**Asparagine synthetase [glutamine-hydrolyzing] (Asns) in Mus musculus (entries 1 to 214 of 429)**

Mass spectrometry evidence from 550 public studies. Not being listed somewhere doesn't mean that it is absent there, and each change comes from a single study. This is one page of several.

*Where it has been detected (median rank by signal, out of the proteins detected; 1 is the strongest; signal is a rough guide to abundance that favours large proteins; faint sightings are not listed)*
gastruloids — rank 67 of 5000 (1 study)
NSC-34 cells — rank 100 of 6300 (1 study)
pluripotent stem cells — rank 140 of 7000 (1 study)
submandibular gland — rank 120 of 3900 (1 study)
ML-1 cells — rank 190 of 7000 (1 study)
pancreas — rank 130 of 2700 (5 studies, 62 to 280)
CLU177 cells — rank 160 of 4100 (1 study)
CT26 cells — rank 140 of 2100 (1 study)
Neuro-2a cells — rank 220 of 5200 (4 studies, 44 to 460)
N9 microglia — rank 270 of 6300 (1 study)
BMA3.1A7 cells — rank 260 of 5500 (1 study)
embryonic stem cells — rank 250 of 4900 (26 studies, middle half 98 to 400)
NIH-3T3 cells — rank 240 of 4300 (9 studies, middle half 210 to 400)
B16-F10 cells — rank 330 of 7400 (1 study)
sublingual gland — rank 240 of 3900 (1 study)
muscle stem cells — rank 320 of 6900 (1 study)
IMG microglial cells — rank 340 of 7700 (2 studies, 280 to 400)
Th2 cells — rank 330 of 7200 (2 studies, 280 to 390)
cancer-associated fibroblasts — rank 310 of 5500 (1 study)
cortical neurons (Mus musculus with West Nile virus) — rank 290 of 4800 (1 study)
lung fibroblasts — rank 360 of 7100 (1 study)
pericytes — rank 310 of 5000 (1 study)
pancreatic epithelial cells — rank 320 of 5400 (1 study)
CGR8 cells — rank 340 of 6000 (1 study)
MEF cells — rank 340 of 5100 (1 study)
NCU10K cells — rank 290 of 3600 (1 study)
Ba/F3 cells — rank 350 of 4900 (3 studies, 330 to 380)
Paneth cells (Mus musculus with Salmonella enterica) — rank 330 of 4600 (1 study)
fibroblasts — rank 390 of 6400 (2 studies, 330 to 460)
LM3 cells — rank 390 of 5800 (1 study)
gastric epithelial cells — rank 340 of 4400 (1 study)
E0771 cells — rank 400 of 6000 (1 study)
Paneth cells — rank 350 of 4600 (1 study)
RAW264.7 cells — rank 380 of 5100 (4 studies, 360 to 730)
TtT/GF cells — rank 240 of 2000 (1 study)
monocytic MDSCs — rank 230 of 1900 (1 study)
C2C12 myoblasts — rank 220 of 1700 (1 study)
Hepa 1-6 cells — rank 430 of 6100 (2 studies, 63 to 790)
pre-B cells — rank 300 of 3100 (1 study)
pancreatic cancer organoids — rank 400 of 5100 (1 study)
neuroblastoma tumor — rank 510 of 8200 (2 studies, 430 to 600)
mIMCD-3 cells — rank 410 of 5100 (2 studies, 320 to 490)
Pfa1 cells — rank 380 of 4100 (1 study)
LLC cells — rank 460 of 5500 (1 study)
cytotoxic T cells — rank 510 of 6600 (5 studies, 420 to 940)
immortalized bone marrow-derived macrophages — rank 440 of 4800 (4 studies, 410 to 2300)
small cell lung cancer cells — rank 480 of 5700 (1 study)
lymph node T cells — rank 540 of 7000 (1 study)
skin fibroblasts — rank 480 of 5400 (1 study)
AML12 cells — rank 430 of 4100 (3 studies, 320 to 820)
C2C12 cells — rank 530 of 6100 (2 studies, 390 to 670)
neural progenitor cells — rank 470 of 4600 (2 studies, 240 to 700)
lymph node fibroblastic reticular cells — rank 380 of 2800 (1 study)
BV-2 cells — rank 570 of 6000 (5 studies, 440 to 770)
calvarial osteoblasts — rank 520 of 4800 (1 study)
embryonic fibroblasts — rank 530 of 4800 (26 studies, middle half 300 to 730)
retinal progenitor cells — rank 520 of 4700 (1 study)
intestinal organoids — rank 520 of 4600 (3 studies, 470 to 1100)
B16 cells — rank 580 of 5600 (1 study)
Pfa1 embryonic fibroblasts — rank 340 of 1900 (1 study)
iKras PDAC cells — rank 590 of 5100 (1 study)
hippocampal neurons — rank 710 of 7300 (2 studies, 520 to 900)
3T3-L1 adipocytes — rank 450 of 3000 (1 study)
testis — rank 630 of 5500 (8 studies, middle half 590 to 1100)
MPC3 cells — rank 430 of 2500 (1 study)
kidney medullary cells — rank 560 of 4200 (1 study)
tenocytes — rank 700 of 6200 (1 study)
lung adenocarcinoma cells — rank 670 of 5500 (1 study)
RAW264.7 cells (Mus musculus with Streptococcus suis) — rank 490 of 2800 (1 study)
somites — rank 810 of 7500 (1 study)
blood plasma — rank 470 of 2400 (1 study)
stomach — rank 860 of 7700 (3 studies, 600 to 1100)
cortical neurons — rank 710 of 5200 (8 studies, middle half 460 to 900)
pancreatic cancer cells — rank 850 of 7100 (1 study)
anterior presomitic mesoderm — rank 890 of 7500 (1 study)
CD8+ T cells — rank 840 of 6600 (13 studies, middle half 680 to 1500)
embryo — rank 800 of 5700 (1 study)
osteoclasts — rank 620 of 3400 (1 study)
cortical astrocytes — rank 860 of 6500 (1 study)
immortalized macrophages — rank 620 of 3400 (2 studies, 560 to 680)
lacrimal gland — rank 420 of 1500 (1 study)
spermatocytes — rank 940 of 7000 (1 study)
gonadal adipose tissue — rank 910 of 6400 (1 study)
midbrain — rank 820 of 5100 (1 study)
reprogrammed hepatocytes — rank 720 of 3800 (1 study)
spinal cord neural stem cells — rank 850 of 5400 (1 study)
gonadal white adipose tissue — rank 380 of 1000 (1 study)
J774A.1 cells — rank 920 of 5900 (1 study)
preCFU-E bone marrow progenitors — rank 800 of 4400 (1 study)
RIL-175 cells — rank 530 of 1900 (1 study)
Hoxb8-derived macrophages — rank 870 of 5100 (2 studies, 560 to 1200)
nucleus accumbens — rank 890 of 5400 (1 study)
small intestine — rank 940 of 6000 (2 studies, 880 to 1000)
posterior presomitic mesoderm — rank 1000 of 7400 (1 study)
hepatocytes — rank 850 of 4700 (2 studies, 610 to 1100)
femur — rank 980 of 6200 (1 study)
pancreatic islets — rank 970 of 5700 (6 studies, 510 to 2100)
primary neurons — rank 1200 of 9200 (1 study)
adipose tissue — rank 1000 of 6500 (1 study)
thalamus — rank 1200 of 8800 (1 study)
blood progenitor cells — rank 1200 of 8300 (1 study)
head — rank 1000 of 5800 (1 study)
neural stem cells — rank 870 of 4000 (3 studies, 320 to 1900)
pelvis — rank 1100 of 6100 (1 study)
lung tumor-derived cells — rank 590 of 1800 (1 study)
T-cell blasts — rank 900 of 4100 (1 study)
podocytes — rank 1200 of 7400 (1 study)
reticulocytes — rank 730 of 2700 (1 study)
forearm bone — rank 1100 of 6400 (1 study)
muscle satellite cells — rank 750 of 2700 (1 study)
spinal cord stem cell cultures — rank 1000 of 4900 (1 study)
activated T cells — rank 700 of 2300 (1 study)
blood myeloid cells — rank 1100 of 6000 (1 study)
GT1-7 cells — rank 910 of 3700 (1 study)
subcutaneous white adipose tissue — rank 1200 of 6100 (3 studies, 930 to 1500)
bone marrow — rank 1000 of 4400 (4 studies, 680 to 1600)
hematopoietic progenitor cells — rank 1300 of 6600 (1 study)
bEnd.3 cells — rank 1200 of 5300 (2 studies, 460 to 1800)
spleen — rank 1300 of 7000 (10 studies, middle half 830 to 1700)
lung tumor — rank 1100 of 5000 (2 studies, 1100 to 1200)
Th17 cells — rank 1100 of 4600 (2 studies, 690 to 1500)
MutuDC cells — rank 1300 of 6400 (1 study)
brainstem — rank 1100 of 5000 (2 studies, 860 to 1400)
calvaria — rank 1100 of 4600 (1 study)
embryo head — rank 1400 of 7400 (1 study)
MH22a cells — rank 1300 of 6300 (1 study)
colon (Mus musculus with Citrobacter rodentium) — rank 1100 of 4700 (1 study)
KPK cells — rank 990 of 3700 (1 study)
C2C12 myotubes — rank 1000 of 3700 (4 studies, 630 to 2800)
epididymal white adipose tissue — rank 1200 of 5500 (4 studies, 1100 to 2200)
Y1 cells — rank 980 of 3400 (1 study)
hypothalamus — rank 1300 of 6000 (7 studies, 480 to 1600)
round spermatids — rank 1300 of 6100 (2 studies, 1300 to 1400)
subcutaneous adipose tissue — rank 1400 of 6200 (2 studies, 1100 to 1700)
blastocyst — rank 1200 of 4400 (3 studies, 440 to 3200)
MIN6 cells — rank 1600 of 8300 (1 study)
activated splenocytes — rank 1300 of 5000 (1 study)
jejunum — rank 1300 of 5400 (3 studies, 1100 to 2000)
intestine — rank 1400 of 6000 (4 studies, 560 to 4300)
colon — rank 1100 of 3700 (10 studies, middle half 1100 to 1500)
ventral tegmental area — rank 1100 of 3200 (1 study)
cortical cultures (Mus musculus with Human alphaherpesvirus 1) — rank 1200 of 4100 (1 study)
neocortex — rank 1400 of 5100 (1 study)
mixed forebrain culture — rank 1100 of 3300 (1 study)
primary myoblasts — rank 1400 of 5000 (2 studies, 670 to 2200)
leukemia stem cells — rank 1600 of 6100 (2 studies, 770 to 2300)
cortical cultures — rank 1300 of 4200 (1 study)
granulosa cells — rank 1200 of 3200 (1 study)
Hoxb8 progenitor cells — rank 1400 of 4800 (1 study)
visceral adipose tissue — rank 1600 of 6300 (2 studies, 1400 to 1900)
intestinal crypts — rank 1300 of 4100 (1 study)
prefrontal cortex — rank 1600 of 5600 (4 studies, 1100 to 1700)
fetal liver HSPCs — rank 1300 of 3800 (1 study)
microglia — rank 1800 of 7400 (3 studies, 380 to 4700)
skin — rank 1500 of 5100 (2 studies, 1200 to 1900)
brain — rank 1600 of 5400 (39 studies, middle half 1300 to 2000)
mammary tumor cells — rank 1100 of 2800 (2 studies, 420 to 1900)
brown adipose tissue — rank 1500 of 4600 (9 studies, middle half 1500 to 1700)
forebrain excitatory neurons — rank 1500 of 4700 (1 study)
small intestine epithelium — rank 1400 of 4200 (2 studies, 1400 to 1500)
paw skin — rank 1900 of 6900 (2 studies)
proximal colon — rank 1700 of 5900 (1 study)
cortex — rank 1700 of 5400 (2 studies, 1300 to 2000)
spinal cord — rank 1300 of 3400 (4 studies, 970 to 2200)
lens — rank 1300 of 3100 (2 studies, 1200 to 1400)
ileum — rank 1800 of 6100 (1 study)
bone marrow-derived macrophages — rank 1600 of 5100 (11 studies, middle half 970 to 1800)
cerebral cortex — rank 1700 of 5600 (12 studies, middle half 1500 to 2000)
hepatoma cells — rank 2200 of 8600 (1 study)
γδT17 cells — rank 1800 of 6100 (1 study)
CD4+ T cells — rank 2000 of 7100 (6 studies, 1400 to 4900)
cortico-hippocampal neurons — rank 1400 of 3800 (1 study)
lineage-negative bone marrow cells — rank 1500 of 4000 (1 study)
large intestine — rank 2100 of 7300 (1 study)
primary hepatocytes — rank 1800 of 4900 (2 studies, 970 to 2500)
cerebellum — rank 2000 of 5700 (8 studies, middle half 1700 to 2300)
activated B cells — rank 2300 of 7800 (2 studies, 2100 to 2500)
hippocampus — rank 1800 of 4800 (33 studies, middle half 1500 to 2200)
olfactory bulb — rank 1800 of 4800 (2 studies, 1600 to 2000)
macrophages — rank 2000 of 5500 (2 studies, 1400 to 2500)
Hoxb8-derived neutrophils — rank 1700 of 3900 (1 study)
striatum — rank 2000 of 5700 (7 studies, 970 to 2400)
bone marrow inflammatory monocytes — rank 2200 of 6700 (1 study)
alveolar macrophages — rank 1700 of 4000 (1 study)
back skin — rank 1600 of 3600 (1 study)
lung neutrophils — rank 1800 of 4200 (1 study)
distal colon — rank 2100 of 6000 (1 study)
intestinal epithelial cells — rank 2400 of 7300 (1 study)
bone marrow neutrophils — rank 1800 of 4000 (3 studies, 1300 to 1900)
colon epithelial cells — rank 1900 of 4700 (5 studies, 570 to 2400)
cultured microglia — rank 2400 of 7000 (1 study)
dorsal root ganglion — rank 2500 of 7900 (3 studies, 2200 to 3000)
dentate gyrus — rank 2000 of 4700 (1 study)
cultured hippocampal neurons — rank 2000 of 4400 (1 study)
morula — rank 1700 of 3300 (1 study)
gonadal white adipocytes — rank 2600 of 7600 (1 study)
ovary — rank 2500 of 6900 (2 studies, 1900 to 3100)
corpus callosum — rank 2200 of 5100 (2 studies, 1600 to 2700)
saliva — rank 1600 of 2700 (1 study)
tail tendon — rank 1500 of 2300 (1 study)
mini-oocytes — rank 2400 of 6000 (1 study)
colon epithelium (Mus musculus with Citrobacter rodentium) — rank 2600 of 6300 (1 study)
sperm — rank 2200 of 4600 (2 studies)
skeletal muscle — rank 2300 of 5100 (2 studies)
frontal cortex — rank 2400 of 5400 (2 studies, 1900 to 2900)
preosteoclasts — rank 2400 of 5600 (1 study)
embryonic cerebral cortex — rank 2600 of 6200 (2 studies, 1800 to 3400)
spermatogonia — rank 2600 of 5900 (2 studies, 2000 to 3200)
liver — rank 2700 of 6500 (26 studies, middle half 2400 to 4000)
kidney — rank 2700 of 6300 (6 studies, 1700 to 5500)
heart left ventricle — rank 1900 of 2900 (1 study)
forepaw — rank 2100 of 3500 (1 study)
nucleus pulposus — rank 2400 of 4300 (1 study)
neural retina — rank 2900 of 6200 (2 studies, 2800 to 3000)